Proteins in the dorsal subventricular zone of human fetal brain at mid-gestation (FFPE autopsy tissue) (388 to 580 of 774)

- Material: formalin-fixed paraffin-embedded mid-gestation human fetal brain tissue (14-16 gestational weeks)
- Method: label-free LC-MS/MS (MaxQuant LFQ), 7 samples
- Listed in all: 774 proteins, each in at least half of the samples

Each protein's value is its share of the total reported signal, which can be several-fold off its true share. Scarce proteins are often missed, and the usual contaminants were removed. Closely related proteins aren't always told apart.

| rank | gene | protein id | name | amount (ppm) | seen in |
| --- | --- | --- | --- | --- | --- |
| 388 | AKR1A1 | P14550 | Aldo-keto reductase family 1 member A1 | 110 | 5/7 |
| 389 | TRA2A | Q13595 | Transformer-2 protein homolog alpha | 110 | 7/7 |
| 390 | NME2/NME2P1 | P22392 | Nucleoside diphosphate kinase B | 110 | 5/7 |
| 391 | RPS15A | P62244 | Small ribosomal subunit protein uS8 | 110 | 6/7 |
| 392 | SH3BGRL | O75368 | Adapter SH3BGRL | 110 | 6/7 |
| 393 | GART | P22102 | Trifunctional purine biosynthetic protein adenosine-3 | 110 | 7/7 |
| 394 | RAB14 | P61106 | Ras-related protein Rab-14 | 110 | 6/7 |
| 395 | MAP1LC3B/MAP1LC3B2 | Q9GZQ8 | Microtubule-associated protein 1 light chain 3 beta | 110 | 5/7 |
| 396 | TAGLN3 | Q9UI15 | Transgelin-3 | 110 | 5/7 |
| 397 | PFKL | P17858 | ATP-dependent 6-phosphofructokinase, liver type | 100 | 6/7 |
| 398 | NFASC | O94856 | Neurofascin | 100 | 6/7 |
| 399 | RCC2 | Q9P258 | Protein RCC2 | 100 | 6/7 |
| 400 | MTHFD1 | P11586 | C-1-tetrahydrofolate synthase, cytoplasmic | 100 | 7/7 |
| 401 | RAB5C | P51148 | Ras-related protein Rab-5C | 100 | 7/7 |
| 402 | EIF5A/EIF5A2 | P63241 | Eukaryotic translation initiation factor 5A-1 | 100 | 7/7 |
| 403 | TRA2B | P62995 | Transformer-2 protein homolog beta | 100 | 6/7 |
| 404 | LSM8 | O95777 | U6 snRNA-associated Sm-like protein LSm8 | 100 | 6/7 |
| 405 | VDAC2 | P45880 | Non-selective voltage-gated ion channel VDAC2 | 100 | 6/7 |
| 406 | HBZ | P02008 | Hemoglobin subunit zeta | 100 | 7/7 |
| 407 | PA2G4 | Q9UQ80 | Proliferation-associated protein 2G4 | 100 | 6/7 |
| 408 | ATP1A1 | P05023 | Sodium/potassium-transporting ATPase subunit alpha-1 | 100 | 6/7 |
| 409 | EPN1 | Q9Y6I3 | Epsin-1 | 100 | 7/7 |
| 410 | FN1 | P02751 | Fibronectin | 100 | 7/7 |
| 411 | RPS3A | P61247 | Small ribosomal subunit protein eS1 | 100 | 6/7 |
| 412 | CLSTN1 | O94985 | Calsyntenin-1 | 100 | 7/7 |
| 413 | CBR1 | P16152 | Carbonyl reductase [NADPH] 1 | 100 | 7/7 |
| 414 | RPN1 | P04843 | Dolichyl-diphosphooligosaccharide--protein glycosyltransferase subunit 1 | 100 | 7/7 |
| 415 | ATP5F1D | P30049 | ATP synthase F(1) complex subunit delta, mitochondrial | 100 | 7/7 |
| 416 | AHCY | P23526 | Adenosylhomocysteinase | 100 | 7/7 |
| 417 | VARS1 | P26640 | Valine--tRNA ligase | 99 | 5/7 |
| 418 | SEPTIN3 | Q9UH03 | Neuronal-specific septin-3 | 99 | 7/7 |
| 419 | GPI | P06744 | Glucose-6-phosphate isomerase | 99 | 7/7 |
| 420 | RPS4X | P62701 | Small ribosomal subunit protein eS4, X isoform | 99 | 7/7 |
| 421 | RPL9 | P32969 | Large ribosomal subunit protein uL6 | 99 | 7/7 |
| 422 | RAB6B | Q9NRW1 | Ras-related protein Rab-6B | 98 | 6/7 |
| 423 | NEFM | P07197 | Neurofilament medium polypeptide | 97 | 6/7 |
| 424 | KIF5B | P33176 | Kinesin-1 heavy chain | 97 | 6/7 |
| 425 | LRP1 | Q07954 | Prolow-density lipoprotein receptor-related protein 1 | 96 | 7/7 |
| 426 | HNRNPA0 | Q13151 | Heterogeneous nuclear ribonucleoprotein A0 | 94 | 6/7 |
| 427 | CEP170 | Q5SW79 | Centrosomal protein of 170 kDa | 94 | 7/7 |
| 428 | GNAS | P63092 | Guanine nucleotide-binding protein G(s) subunit alpha isoforms short | 93 | 5/7 |
| 429 | CRK | P46108 | Adapter molecule crk | 93 | 7/7 |
| 430 | OTUB1 | Q96FW1 | Ubiquitin thioesterase OTUB1 | 93 | 7/7 |
| 431 | RNH1 | P13489 | Ribonuclease inhibitor | 93 | 6/7 |
| 432 | ACBD7 | Q8N6N7 | Acyl-CoA-binding domain-containing protein 7 | 92 | 5/7 |
| 433 | PTBP2 | Q9UKA9 | Polypyrimidine tract-binding protein 2 | 92 | 6/7 |
| 434 | MAT2A | P31153 | S-adenosylmethionine synthase isoform type-2 | 91 | 6/7 |
| 435 | SEPTIN9 | Q9UHD8 | Septin-9 | 91 | 6/7 |
| 436 | PDAP1 | Q13442 | 28 kDa heat- and acid-stable phosphoprotein | 90 | 7/7 |
| 437 | UBE2G1 | P62253 | Ubiquitin-conjugating enzyme E2 G1 | 90 | 6/7 |
| 438 | CYB5R3 | P00387 | NADH-cytochrome b5 reductase 3 | 89 | 6/7 |
| 439 | HNRNPA3 | P51991 | Heterogeneous nuclear ribonucleoprotein A3 | 89 | 6/7 |
| 440 | PITHD1 | Q9GZP4 | PITH domain-containing protein 1 | 88 | 6/7 |
| 441 | JPT2 | Q9H910 | Jupiter microtubule associated homolog 2 | 88 | 5/7 |
| 442 | AHCYL2 | Q96HN2 | Adenosylhomocysteinase 3 | 88 | 5/7 |
| 443 | PTPRS | Q13332 | Receptor-type tyrosine-protein phosphatase S | 88 | 6/7 |
| 444 | RPS21 | P63220 | Small ribosomal subunit protein eS21 | 88 | 6/7 |
| 445 | NHERF1 | O14745 | Na(+)/H(+) exchange regulatory cofactor NHE-RF1 | 88 | 7/7 |
| 446 | IMPA1 | P29218 | Inositol monophosphatase 1 | 87 | 6/7 |
| 447 | ISYNA1 | Q9NPH2 | Inositol-3-phosphate synthase 1 | 87 | 6/7 |
| 448 | PFDN2 | Q9UHV9 | Prefoldin subunit 2 | 87 | 4/7 |
| 449 | ELAVL2 | Q12926 | ELAV-like protein 2 | 87 | 5/7 |
| 450 | SEPTIN7 | Q16181 | Septin-7 | 87 | 6/7 |
| 451 | EIF4H | Q15056 | Eukaryotic translation initiation factor 4H | 87 | 5/7 |
| 452 | PPP1CB | P62140 | Serine/threonine-protein phosphatase PP1-beta catalytic subunit | 86 | 6/7 |
| 453 | FARSA | Q9Y285 | Phenylalanine--tRNA ligase alpha subunit | 86 | 5/7 |
| 454 | AP2A1 | O95782 | AP-2 complex subunit alpha-1 | 85 | 5/7 |
| 455 | SH3BGRL3 | Q9H299 | SH3 domain-binding glutamic acid-rich-like protein 3 | 85 | 6/7 |
| 456 | RPLP2 | P05387 | Large ribosomal subunit protein P2 | 84 | 6/7 |
| 457 | RPS23 | P62266 | Small ribosomal subunit protein uS12 | 84 | 7/7 |
| 458 | ACYP1 | P07311 | Acylphosphatase-1 | 83 | 5/7 |
| 459 | ADRM1 | Q16186 | Proteasomal ubiquitin receptor ADRM1 | 83 | 4/7 |
| 460 | RAP1B/RAP1A/RAP1BL | P61224 | Ras-related protein Rap-1b | 83 | 6/7 |
| 461 | RCC1 | P18754 | Regulator of chromosome condensation | 83 | 4/7 |
| 462 | RAB18 | Q9NP72 | Ras-related protein Rab-18 | 82 | 6/7 |
| 463 | NUMA1 | Q14980 | Nuclear mitotic apparatus protein 1 | 82 | 6/7 |
| 464 | PSMA1 | P25786 | Proteasome subunit alpha type-1 | 81 | 6/7 |
| 465 | HNRNPF | P52597 | Heterogeneous nuclear ribonucleoprotein F | 81 | 6/7 |
| 466 | GSS | P48637 | Glutathione synthetase | 81 | 6/7 |
| 467 | UBXN1 | Q04323 | UBX domain-containing protein 1 | 80 | 5/7 |
| 468 | CORO1A | P31146 | Coronin-1A | 80 | 6/7 |
| 469 | PDXK | O00764 | Pyridoxal kinase | 80 | 6/7 |
| 470 | HP | P00738 | Haptoglobin | 79 | 5/7 |
| 471 | LASP1 | Q14847 | LIM and SH3 domain protein 1 | 79 | 7/7 |
| 472 | RDX | P35241 | Radixin | 79 | 6/7 |
| 473 | DDB1 | Q16531 | DNA damage-binding protein 1 | 78 | 6/7 |
| 474 | PSPC1 | Q8WXF1 | Paraspeckle component 1 | 78 | 6/7 |
| 475 | PLXNA4 | Q9HCM2 | Plexin-A4 | 78 | 6/7 |
| 476 | GARS1 | P41250 | Glycine--tRNA ligase | 77 | 7/7 |
| 477 | RPS26/RPS26P11 | P62854 | Small ribosomal subunit protein eS26 | 77 | 6/7 |
| 478 | VDAC1 | P21796 | Non-selective voltage-gated ion channel VDAC1 | 76 | 6/7 |
| 479 | EIF4B | P23588 | Eukaryotic translation initiation factor 4B | 75 | 5/7 |
| 480 | TOP2B | Q02880 | DNA topoisomerase 2-beta | 75 | 6/7 |
| 481 | NOVA2 | Q9UNW9 | RNA-binding protein Nova-2 | 75 | 7/7 |
| 482 | IMPDH2 | P12268 | Inosine-5'-monophosphate dehydrogenase 2 | 74 | 7/7 |
| 483 | VTN | P04004 | Vitronectin | 74 | 6/7 |
| 484 | SSRP1 | Q08945 | FACT complex subunit SSRP1 | 74 | 4/7 |
| 485 | MTCL3 | Q5TF21 | Microtubule cross-linking factor 3 | 73 | 5/7 |
| 486 | DCHS1 | Q96JQ0 | Protocadherin-16 | 71 | 7/7 |
| 487 | PPP1R7 | Q15435 | Protein phosphatase 1 regulatory subunit 7 | 71 | 6/7 |
| 488 | RPL13A/RPL13AP3 | P40429 | Large ribosomal subunit protein uL13 | 71 | 6/7 |
| 489 | PPP1R14B | Q96C90 | Protein phosphatase 1 regulatory subunit 14B | 71 | 5/7 |
| 490 | SFXN1 | Q9H9B4 | Sideroflexin-1 | 71 | 7/7 |
| 491 | MCM2 | P49736 | DNA replication licensing factor MCM2 | 71 | 5/7 |
| 492 | DTD1 | Q8TEA8 | D-aminoacyl-tRNA deacylase 1 | 71 | 6/7 |
| 493 | ELAVL3 | Q14576 | ELAV-like protein 3 | 70 | 5/7 |
| 494 | ARF1/ARF3 | P84077 | ADP-ribosylation factor 1 | 70 | 6/7 |
| 495 | DCC | P43146 | Netrin receptor DCC | 70 | 4/7 |
| 496 | AFDN | P55196 | Afadin | 69 | 5/7 |
| 497 | DDX3X/DDX3Y | O00571 | ATP-dependent RNA helicase DDX3X | 69 | 5/7 |
| 498 | MACF1 | Q9UPN3 | Microtubule-actin cross-linking factor 1, isoforms 1/2/3/4/5 | 69 | 6/7 |
| 499 | MYG1 | Q9HB07 | MYG1 exonuclease | 69 | 4/7 |
| 500 | DLST | P36957 | Dihydrolipoyllysine-residue succinyltransferase component of 2-oxoglutarate dehydrogenase complex, mitochondrial | 69 | 6/7 |
| 501 | OLA1 | Q9NTK5 | Obg-like ATPase 1 | 69 | 6/7 |
| 502 | ATP6V1A | P38606 | V-type proton ATPase catalytic subunit A | 69 | 5/7 |
| 503 | ISLR2 | Q6UXK2 | Immunoglobulin superfamily containing leucine-rich repeat protein 2 | 68 | 5/7 |
| 504 | CTNNB1 | P35222 | Catenin beta-1 | 68 | 6/7 |
| 505 | PSAT1 | Q9Y617 | Phosphoserine aminotransferase | 67 | 5/7 |
| 506 | ATIC | P31939 | Bifunctional purine biosynthesis protein ATIC | 67 | 5/7 |
| 507 | PTPRZ1 | P23471 | Receptor-type tyrosine-protein phosphatase zeta | 67 | 6/7 |
| 508 | SLC3A2 | P08195 | Amino acid transporter heavy chain SLC3A2 | 67 | 5/7 |
| 509 | IGSF8 | Q969P0 | Immunoglobulin superfamily member 8 | 67 | 7/7 |
| 510 | GLUD1/GLUD2 | P00367 | Glutamate dehydrogenase 1, mitochondrial | 67 | 4/7 |
| 511 | CDC42 | P60953 | Cell division control protein 42 homolog | 66 | 6/7 |
| 512 | PSMB4 | P28070 | Proteasome subunit beta type-4 | 66 | 5/7 |
| 513 | CBX3 | Q13185 | Chromobox protein homolog 3 | 66 | 7/7 |
| 514 | PSMC2 | P35998 | 26S proteasome regulatory subunit 7 | 66 | 7/7 |
| 515 | SNAP25 | P60880 | Synaptosomal-associated protein 25 | 65 | 6/7 |
| 516 | PLPPR3 | Q6T4P5 | Phospholipid phosphatase-related protein type 3 | 65 | 6/7 |
| 517 | ADD2 | P35612 | Beta-adducin | 64 | 5/7 |
| 518 | DHX9 | Q08211 | ATP-dependent RNA helicase A | 64 | 4/7 |
| 519 | TXN | P10599 | Thioredoxin | 64 | 4/7 |
| 520 | SUB1 | P53999 | Activated RNA polymerase II transcriptional coactivator p15 | 64 | 4/7 |
| 521 | SERPINA3 | P01011 | Alpha-1-antichymotrypsin | 63 | 4/7 |
| 522 | CHL1 | O00533 | Neural cell adhesion molecule L1-like protein | 63 | 6/7 |
| 523 | PRKACB | P22694 | cAMP-dependent protein kinase catalytic subunit beta | 63 | 6/7 |
| 524 | LGALS1 | P09382 | Galectin-1 | 63 | 5/7 |
| 525 | EIF2S3B/EIF2S3 | Q2VIR3 | Eukaryotic translation initiation factor 2 subunit 3B | 63 | 7/7 |
| 526 | YWHAB | P31946 | 14-3-3 protein beta/alpha | 63 | 6/7 |
| 527 | TRMT112 | Q9UI30 | Multifunctional methyltransferase subunit TRM112-like protein | 62 | 6/7 |
| 528 | RTN1 | Q16799 | Reticulon-1 | 62 | 7/7 |
| 529 | MAP7D1 | Q3KQU3 | MAP7 domain-containing protein 1 | 62 | 7/7 |
| 530 | SNRPA1 | P09661 | U2 small nuclear ribonucleoprotein A' | 62 | 7/7 |
| 531 | HNRNPAB | Q99729 | Heterogeneous nuclear ribonucleoprotein A/B | 61 | 5/7 |
| 532 | KNG1 | P01042 | Kininogen-1 | 61 | 5/7 |
| 533 | CTBP1 | Q13363 | C-terminal-binding protein 1 | 61 | 5/7 |
| 534 | PSMB3 | P49720 | Proteasome subunit beta type-3 | 61 | 4/7 |
| 535 | UGDH | O60701 | UDP-glucose 6-dehydrogenase | 61 | 6/7 |
| 536 | DCTN3 | O75935 | Dynactin subunit 3 | 60 | 5/7 |
| 537 | GNAI2 | P04899 | Guanine nucleotide-binding protein G(i) subunit alpha-2 | 60 | 5/7 |
| 538 | ILF3 | Q12906 | Interleukin enhancer-binding factor 3 | 60 | 6/7 |
| 539 | SERPINF1 | P36955 | Pigment epithelium-derived factor | 60 | 6/7 |
| 540 | PMVK | Q15126 | Phosphomevalonate kinase | 59 | 5/7 |
| 541 | PAK2 | Q13177 | Serine/threonine-protein kinase PAK 2 | 59 | 7/7 |
| 542 | CLVS2/CLVS1 | Q5SYC1 | Clavesin-2 | 59 | 5/7 |
| 543 | IPO9 | Q96P70 | Importin-9 | 58 | 6/7 |
| 544 | FGA | P02671 | Fibrinogen alpha chain | 57 | 7/7 |
| 545 | XRCC5 | P13010 | X-ray repair cross-complementing protein 5 | 57 | 4/7 |
| 546 | PFKP | Q01813 | ATP-dependent 6-phosphofructokinase, platelet type | 57 | 5/7 |
| 547 | HPX | P02790 | Hemopexin | 57 | 4/7 |
| 548 | RTCB | Q9Y3I0 | RNA-splicing ligase RtcB homolog | 57 | 5/7 |
| 549 | TPM1 | P09493 | Tropomyosin alpha-1 chain | 57 | 7/7 |
| 550 | PCMT1 | P22061 | Protein-L-isoaspartate(D-aspartate) O-methyltransferase | 56 | 5/7 |
| 551 | LGALS3BP | Q08380 | Galectin-3-binding protein | 56 | 7/7 |
| 552 | PSMC3 | P17980 | 26S proteasome regulatory subunit 6A | 56 | 5/7 |
| 553 | CFL2 | Q9Y281 | Cofilin-2 | 56 | 5/7 |
| 554 | GPC1 | P35052 | Glypican-1 | 56 | 4/7 |
| 555 | NSF | P46459 | Vesicle-fusing ATPase | 56 | 6/7 |
| 556 | HIP1R | O75146 | Huntingtin-interacting protein 1-related protein | 55 | 5/7 |
| 557 | HSPG2 | P98160 | Basement membrane-specific heparan sulfate proteoglycan core protein | 55 | 6/7 |
| 558 | A1BG | P04217 | Alpha-1B-glycoprotein | 55 | 5/7 |
| 559 | DARS1 | P14868 | Aspartate--tRNA ligase, cytoplasmic | 54 | 6/7 |
| 560 | SRSF11 | Q05519 | Serine/arginine-rich splicing factor 11 | 54 | 5/7 |
| 561 | CAT | P04040 | Catalase | 54 | 4/7 |
| 562 | ECH1 | Q13011 | Delta(3,5)-Delta(2,4)-dienoyl-CoA isomerase, mitochondrial | 54 | 5/7 |
| 563 | MCM7 | P33993 | DNA replication licensing factor MCM7 | 53 | 4/7 |
| 564 | SRSF9 | Q13242 | Serine/arginine-rich splicing factor 9 | 53 | 4/7 |
| 565 | RPL27 | P61353 | Large ribosomal subunit protein eL27 | 53 | 5/7 |
| 566 | TSTD1 | Q8NFU3 | Thiosulfate:glutathione sulfurtransferase | 53 | 4/7 |
| 567 | HUWE1 | Q7Z6Z7 | E3 ubiquitin-protein ligase HUWE1 | 53 | 5/7 |
| 568 | IGSF3 | O75054 | Immunoglobulin superfamily member 3 | 52 | 6/7 |
| 569 | VCL | P18206 | Vinculin | 52 | 7/7 |
| 570 | HSD17B4 | P51659 | Peroxisomal multifunctional enzyme type 2 | 52 | 7/7 |
| 571 | CPNE1 | Q99829 | Copine-1 | 52 | 5/7 |
| 572 | ACTR1A | P61163 | Alpha-centractin | 50 | 5/7 |
| 573 | CNTN2 | Q02246 | Contactin-2 | 50 | 6/7 |
| 574 | PLCD1 | P51178 | 1-phosphatidylinositol 4,5-bisphosphate phosphodiesterase delta-1 | 50 | 4/7 |
| 575 | TARS1 | P26639 | Threonine--tRNA ligase 1, cytoplasmic | 49 | 4/7 |
| 576 | RPL14 | P50914 | Large ribosomal subunit protein eL14 | 49 | 6/7 |
| 577 | RPS24 | P62847 | Small ribosomal subunit protein eS24 | 49 | 5/7 |
| 578 | LLGL1 | Q15334 | Lethal(2) giant larvae protein homolog 1 | 49 | 6/7 |
| 579 | PAXX | Q9BUH6 | Protein PAXX | 49 | 7/7 |
| 580 | VPS35 | Q96QK1 | Vacuolar protein sorting-associated protein 35 | 49 | 4/7 |